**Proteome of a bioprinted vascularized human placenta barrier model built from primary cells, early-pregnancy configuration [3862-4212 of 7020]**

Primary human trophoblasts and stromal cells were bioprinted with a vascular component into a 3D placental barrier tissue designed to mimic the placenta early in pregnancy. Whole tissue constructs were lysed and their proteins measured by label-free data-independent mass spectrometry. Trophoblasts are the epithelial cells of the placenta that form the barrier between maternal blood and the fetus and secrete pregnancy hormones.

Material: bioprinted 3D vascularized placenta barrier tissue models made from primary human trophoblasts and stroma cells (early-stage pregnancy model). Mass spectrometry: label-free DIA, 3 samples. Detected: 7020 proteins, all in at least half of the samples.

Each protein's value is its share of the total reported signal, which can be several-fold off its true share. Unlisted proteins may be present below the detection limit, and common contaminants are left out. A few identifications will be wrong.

| symbol | protein id | abundance (ppm) |
| --- | --- | --- |
| ARHGEF18 | Q6ZSZ5 | 13 |
| QRSL1 | Q9H0R6 | 13 |
| TOE1 | Q96GM8 | 13 |
| GAB1 | Q13480 | 13 |
| MRPL15 | Q9P015 | 13 |
| ATR | Q13535 | 13 |
| DCUN1D5 | Q9BTE7 | 13 |
| LEP | P41159 | 13 |
| NAPG | Q99747 | 13 |
| HIF1AN | Q9NWT6 | 13 |
| METTL14 | Q9HCE5 | 13 |
| SYVN1 | Q86TM6 | 13 |
| PLEKHF1 | Q96S99 | 13 |
| GRHL1 | Q9NZI5 | 13 |
| GLYR1 | Q49A26 | 13 |
| IL1RAP | Q9NPH3 | 13 |
| MALT1 | Q9UDY8 | 13 |
| DIDO1 | Q9BTC0 | 12 |
| C4BPA | P04003 | 12 |
| EDC3 | Q96F86 | 12 |
| ZC3H11A | O75152 | 12 |
| PCNP | Q8WW12 | 12 |
| VTI1B | Q9UEU0 | 12 |
| LZTFL1 | Q9NQ48 | 12 |
| MECR | Q9BV79 | 12 |
| FARP1 | Q9Y4F1 | 12 |
| PRKCI | P41743 | 12 |
| DPCD | Q9BVM2 | 12 |
| NDUFB6 | O95139 | 12 |
| RNF170 | Q96K19 | 12 |
| KIF3A | Q9Y496 | 12 |
| HERC3 | Q15034 | 12 |
| OSBPL2 | Q9H1P3 | 12 |
| SRC | P12931 | 12 |
| DHRS7B | Q6IAN0 | 12 |
| FECH | P22830 | 12 |
| PIP5K1A | Q99755 | 12 |
| LYVE1 | Q9Y5Y7 | 12 |
| UBE2L6 | O14933 | 12 |
| NCOA5 | Q9HCD5 | 12 |
| RAB33B | Q9H082 | 12 |
| FASTKD5 | Q7L8L6 | 12 |
| DYNLL1 | P63167 | 12 |
| VTI1A | Q96AJ9 | 12 |
| CIRBP | Q14011 | 12 |
| ST6GALNAC3 | Q8NDV1 | 12 |
| DUSP12 | Q9UNI6 | 12 |
| ARGLU1 | Q9NWB6 | 12 |
| POLR2E | P19388 | 12 |
| UROD | P06132 | 12 |
| TRABD | Q9H4I3 | 12 |
| CTSS | P25774 | 12 |
| ATP6V1B1 | P15313 | 12 |
| HSP90AA4P | Q58FG1 | 12 |
| NUDCD2 | Q8WVJ2 | 12 |
| CHUK | O15111 | 12 |
| ADGRL4 | Q9HBW9 | 12 |
| NT5C3A | Q9H0P0 | 12 |
| GSTM1 | P09488 | 12 |
| CCNDBP1 | O95273 | 12 |
| CHD1L | Q86WJ1 | 12 |
| NCAPG | Q9BPX3 | 12 |
| SNAP29 | O95721 | 12 |
| UVRAG | Q9P2Y5 | 12 |
| FPGT | O14772 | 12 |
| MACROD1 | Q9BQ69 | 12 |
| DEF6 | Q9H4E7 | 12 |
| DHRS9 | Q9BPW9 | 12 |
| DAPK3 | O43293 | 12 |
| EXOSC9 | Q06265 | 12 |
| NDUFB8 | O95169 | 12 |
| SF3B2 | Q13435 | 12 |
| GFM2 | Q969S9 | 12 |
| PALD1 | Q9ULE6 | 12 |
| CTBS | Q01459 | 12 |
| CLCN3 | P51790 | 12 |
| ALOX5 | P09917 | 12 |
| ANGPTL2 | Q9UKU9 | 12 |
| ABCB10 | Q9NRK6 | 12 |
| GBA2 | Q9HCG7 | 12 |
| SNX24 | Q9Y343 | 12 |
| PHLDB2 | Q86SQ0 | 12 |
| RABL3 | Q5HYI8 | 12 |
| XPO6 | Q96QU8 | 12 |
| RPL36AL | Q969Q0 | 12 |
| AREG | P15514 | 12 |
| ZNF384 | Q8TF68 | 12 |
| AGPAT3 | Q9NRZ7 | 12 |
| C17orf75 | Q9HAS0 | 12 |
| GOSR1 | O95249 | 12 |
| RCOR1 | Q9UKL0 | 12 |
| PLRG1 | O43660 | 12 |
| FRG1 | Q14331 | 12 |
| STK26 | Q9P289 | 12 |
| ATP11C | Q8NB49 | 12 |
| INPP4A | Q96PE3 | 12 |
| ATRX | P46100 | 12 |
| SLC43A3 | Q8NBI5 | 12 |
| PAAF1 | Q9BRP4 | 12 |
| TUSC3 | Q13454 | 12 |
| CXorf38 | Q8TB03 | 12 |
| EXOG | Q9Y2C4 | 12 |
| SSU72 | Q9NP77 | 12 |
| RBBP5 | Q15291 | 12 |
| TMSB4X | P62328 | 12 |
| XIAP | P98170 | 12 |
| PRKG1 | Q13976 | 12 |
| ZNF207 | O43670 | 12 |
| HSD17B7 | P56937 | 12 |
| TK1 | P04183 | 12 |
| APBB2 | Q92870 | 12 |
| MALSU1 | Q96EH3 | 12 |
| HERC1 | Q15751 | 12 |
| TACC1 | O75410 | 12 |
| HS2ST1 | Q7LGA3 | 12 |
| SNX30 | Q5VWJ9 | 12 |
| PRKCZ | Q05513 | 12 |
| NUDT16 | Q96DE0 | 12 |
| SCIN | Q9Y6U3 | 12 |
| FCGRT | P55899 | 12 |
| NRCAM | Q92823 | 12 |
| TRIM5 | Q9C035 | 12 |
| RAPGEF6 | Q8TEU7 | 12 |
| TIMM21 | Q9BVV7 | 12 |
| GPCPD1 | Q9NPB8 | 12 |
| MADD | Q8WXG6 | 12 |
| KRAS | P01116 | 11 |
| SNX25 | Q9H3E2 | 11 |
| CDS1 | Q92903 | 11 |
| SHPK | Q9UHJ6 | 11 |
| SMARCC2 | Q8TAQ2 | 11 |
| SPTLC3 | Q9NUV7 | 11 |
| THOC6 | Q86W42 | 11 |
| ASPSCR1 | Q9BZE9 | 11 |
| CCDC124 | Q96CT7 | 11 |
| MOB3A | Q96BX8 | 11 |
| NOVA2 | Q9UNW9 | 11 |
| ARMC6 | Q6NXE6 | 11 |
| BST1 | Q10588 | 11 |
| PALM | O75781 | 11 |
| CHPF2 | Q9P2E5 | 11 |
| DCAF7 | P61962 | 11 |
| MED23 | Q9ULK4 | 11 |
| MPP7 | Q5T2T1 | 11 |
| PRORP | O15091 | 11 |
| FBXO2 | Q9UK22 | 11 |
| LONP2 | Q86WA8 | 11 |
| TMEM41B | Q5BJD5 | 11 |
| ELOA | Q14241 | 11 |
| TSPAN15 | O95858 | 11 |
| CDV3 | Q9UKY7 | 11 |
| SHROOM2 | Q13796 | 11 |
| TCEA1 | P23193 | 11 |
| SUMF1 | Q8NBK3 | 11 |
| NUP54 | Q7Z3B4 | 11 |
| TRAM2 | Q15035 | 11 |
| MSH3 | P20585 | 11 |
| STAB1 | Q9NY15 | 11 |
| CLSTN1 | O94985 | 11 |
| CCNE1 | P24864 | 11 |
| TGFBR1 | P36897 | 11 |
| REEP4 | Q9H6H4 | 11 |
| ALG8 | Q9BVK2 | 11 |
| RBM19 | Q9Y4C8 | 11 |
| NUDT15 | Q9NV35 | 11 |
| FUS | P35637 | 11 |
| DLGAP4 | Q9Y2H0 | 11 |
| ARHGEF10 | O15013 | 11 |
| ZNFX1 | Q9P2E3 | 11 |
| ERVMER34-1 | Q9H9K5 | 11 |
| ADGRF5 | Q8IZF2 | 11 |
| LSM8 | O95777 | 11 |
| DKK3 | Q9UBP4 | 11 |
| ADNP | Q9H2P0 | 11 |
| IRS2 | Q9Y4H2 | 11 |
| C1GALT1 | Q9NS00 | 11 |
| ALG3 | Q92685 | 11 |
| PANX1 | Q96RD7 | 11 |
| EPN2 | O95208 | 11 |
| SLC7A6 | Q92536 | 11 |
| PDLIM4 | P50479 | 11 |
| GSPT2 | Q8IYD1 | 11 |
| DOCK11 | Q5JSL3 | 11 |
| ENAH | Q8N8S7 | 11 |
| INTS5 | Q6P9B9 | 11 |
| SMG9 | Q9H0W8 | 11 |
| EDEM1 | Q92611 | 11 |
| MRPS21 | P82921 | 11 |
| BPHL | Q86WA6 | 11 |
| PRSS8 | Q16651 | 11 |
| TLE3 | Q04726 | 11 |
| GRSF1 | Q12849 | 11 |
| BCAR3 | O75815 | 11 |
| GLA | P06280 | 11 |
| EMILIN2 | Q9BXX0 | 11 |
| MTHFD2 | P13995 | 11 |
| CBX4 | O00257 | 11 |
| NHP2 | Q9NX24 | 11 |
| DCBLD1 | Q8N8Z6 | 11 |
| BST2 | Q10589 | 11 |
| RBM15 | Q96T37 | 11 |
| TPCN1 | Q9ULQ1 | 11 |
| ANAPC5 | Q9UJX4 | 11 |
| PUM1 | Q14671 | 11 |
| CAMSAP2 | Q08AD1 | 11 |
| ANXA8L1 | Q5VT79 | 11 |
| RPL7L1 | Q6DKI1 | 11 |
| AFAP1 | Q8N556 | 11 |
| RIN2 | Q8WYP3 | 11 |
| WDR7 | Q9Y4E6 | 11 |
| TCF25 | Q9BQ70 | 11 |
| CROCC | Q5TZA2 | 11 |
| MVB12A | Q96EY5 | 11 |
| GJA1 | P17302 | 11 |
| MRPL47 | Q9HD33 | 11 |
| NDUFS8 | O00217 | 11 |
| SDSL | Q96GA7 | 11 |
| ANGEL2 | Q5VTE6 | 11 |
| MAP3K11 | Q16584 | 11 |
| NDST1 | P52848 | 11 |
| AKR1B15 | C9JRZ8 | 11 |
| RINT1 | Q6NUQ1 | 11 |
| FMR1 | Q06787 | 11 |
| TIMM22 | Q9Y584 | 11 |
| PPP4R2 | Q9NY27 | 11 |
| IGFBP7 | Q16270 | 11 |
| TBC1D10A | Q9BXI6 | 11 |
| ACOT11 | Q8WXI4 | 11 |
| ABCA1 | O95477 | 11 |
| TXLNA | P40222 | 11 |
| PTPN14 | Q15678 | 11 |
| EHD3 | Q9NZN3 | 11 |
| MYCBP2 | O75592 | 11 |
| GIMAP7 | Q8NHV1 | 11 |
| GLIPR1 | P48060 | 11 |
| SLC17A5 | Q9NRA2 | 11 |
| AAR2 | Q9Y312 | 11 |
| BCAS2 | O75934 | 10 |
| TRAPPC6B | Q86SZ2 | 10 |
| TGFBRAP1 | Q8WUH2 | 10 |
| TEX10 | Q9NXF1 | 10 |
| AKAP17A | Q02040 | 10 |
| ATP10D | Q9P241 | 10 |
| UQCRB | P14927 | 10 |
| AKTIP | Q9H8T0 | 10 |
| RB1CC1 | Q8TDY2 | 10 |
| DCTN6 | O00399 | 10 |
| RBCK1 | Q9BYM8 | 10 |
| PCIF1 | Q9H4Z3 | 10 |
| ATP11B | Q9Y2G3 | 10 |
| POLA1 | P09884 | 10 |
| SULT1A4 | P0DMN0 | 10 |
| ZFYVE1 | Q9HBF4 | 10 |
| CNOT6L | Q96LI5 | 10 |
| CCDC141 | Q6ZP82 | 10 |
| IRF6 | O14896 | 10 |
| SLC38A2 | Q96QD8 | 10 |
| TAOK1 | Q7L7X3 | 10 |
| AHCTF1 | Q8WYP5 | 10 |
| GUSB | P08236 | 10 |
| WDR47 | O94967 | 10 |
| WDR70 | Q9NW82 | 10 |
| FAM169A | Q9Y6X4 | 10 |
| RALGAPA1 | Q6GYQ0 | 10 |
| BRK1 | Q8WUW1 | 10 |
| ARFRP1 | Q13795 | 10 |
| LSG1 | Q9H089 | 10 |
| TRIM26 | Q12899 | 10 |
| BRAP | Q7Z569 | 10 |
| SNRPGP15 | A8MWD9 | 10 |
| TTC13 | Q8NBP0 | 10 |
| NDUFB9 | Q9Y6M9 | 10 |
| FRMD8 | Q9BZ67 | 10 |
| LIG1 | P18858 | 10 |
| POLR2G | P62487 | 10 |
| STK39 | Q9UEW8 | 10 |
| STX8 | Q9UNK0 | 10 |
| OXSM | Q9NWU1 | 10 |
| DUS2 | Q9NX74 | 10 |
| PTPN6 | P29350 | 10 |
| ACAD11 | Q709F0 | 10 |
| ADISSP | Q9GZN8 | 10 |
| PPP4R3B | Q5MIZ7 | 10 |
| MICU1 | Q9BPX6 | 10 |
| NDUFAF5 | Q5TEU4 | 10 |
| FOXK1 | P85037 | 10 |
| RASA2 | Q15283 | 10 |
| SCAF4 | O95104 | 10 |
| MOCS3 | O95396 | 10 |
| PEX14 | O75381 | 10 |
| MRPS30 | Q9NP92 | 10 |
| LACTB2 | Q53H82 | 10 |
| MMGT1 | Q8N4V1 | 10 |
| PTGR2 | Q8N8N7 | 10 |
| STAT5B | P51692 | 10 |
| N4BP1 | O75113 | 10 |
| AKT2 | P31751 | 10 |
| CLTB | P09497 | 10 |
| DDX54 | Q8TDD1 | 10 |
| UBR5 | O95071 | 10 |
| NKRF | O15226 | 10 |
| CIAO3 | Q9H6Q4 | 10 |
| TBCEL | Q5QJ74 | 10 |
| ENSA | O43768 | 10 |
| RBMX | P38159 | 10 |
| CYBC1 | Q9BQA9 | 10 |
| MAIP1 | Q8WWC4 | 10 |
| GCA | P28676 | 10 |
| FYN | P06241 | 10 |
| SBNO1 | A3KN83 | 9.9 |
| MCFD2 | Q8NI22 | 9.9 |
| RPRD1A | Q96P16 | 9.9 |
| TIE1 | P35590 | 9.9 |
| NHLRC3 | Q5JS37 | 9.9 |
| NQO2 | P16083 | 9.9 |
| PIR | O00625 | 9.9 |
| P2RX4 | Q99571 | 9.9 |
| SMURF1 | Q9HCE7 | 9.9 |
| FMOD | Q06828 | 9.9 |
| TBCK | Q8TEA7 | 9.9 |
| CALHM5 | Q8N5C1 | 9.8 |
| ANKRD50 | Q9ULJ7 | 9.8 |
| SELENOH | Q8IZQ5 | 9.8 |
| MARK3 | P27448 | 9.8 |
| NMRK1 | Q9NWW6 | 9.8 |
| PLXNA1 | Q9UIW2 | 9.8 |
| NUDT4 | Q9NZJ9 | 9.8 |
| PSMD9 | O00233 | 9.8 |
| HKDC1 | Q2TB90 | 9.8 |
| DHRS3 | O75911 | 9.8 |
| DDHD2 | O94830 | 9.7 |
| CYBA | P13498 | 9.7 |
| NUDT1 | P36639 | 9.7 |
| PGAM2 | P15259 | 9.7 |
| INTS6 | Q9UL03 | 9.7 |
| PHPT1 | Q9NRX4 | 9.7 |
| SNRPB2 | P08579 | 9.7 |
| FRY | Q5TBA9 | 9.7 |
| METTL13 | Q8N6R0 | 9.7 |
| CUTC | Q9NTM9 | 9.7 |
| DUS3L | Q96G46 | 9.7 |
| NLE1 | Q9NVX2 | 9.7 |
| RBM10 | P98175 | 9.7 |
| ANAPC4 | Q9UJX5 | 9.7 |
| THG1L | Q9NWX6 | 9.6 |
| GOLM1 | Q8NBJ4 | 9.6 |
| SPICE1 | Q8N0Z3 | 9.6 |
| CYBRD1 | Q53TN4 | 9.6 |
| GPX3 | P22352 | 9.6 |
| MAN2C1 | Q9NTJ4 | 9.6 |
| OTUD7B | Q6GQQ9 | 9.6 |